# HexCer 18:1;O

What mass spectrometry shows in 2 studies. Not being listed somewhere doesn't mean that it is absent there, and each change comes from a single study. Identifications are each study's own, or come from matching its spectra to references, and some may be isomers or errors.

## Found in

* epididymal adipose tissue (Mus musculus) [1 study]
* cerebral cortex (Mus musculus) [1 study]

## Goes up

* cerebral cortex of male C57BL/6J mice; aged (112 weeks) vs young (8 weeks): 1.5× (n=5)